== Danio rerio rbm39a – RNA-binding motif protein 39a ==

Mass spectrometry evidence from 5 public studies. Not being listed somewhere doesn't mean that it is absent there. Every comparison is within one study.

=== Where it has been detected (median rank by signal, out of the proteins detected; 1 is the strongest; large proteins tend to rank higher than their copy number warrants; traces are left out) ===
* larval trunk  rank 550 of 5700 (1 study)
* PAC2 cells  rank 1800 of 6400 (1 study)
* endothelial cells  rank 1300 of 2000 (1 study)
* sperm  rank 2700 of 4700 (1 study)
* liver  rank 3400 of 5200 (1 study)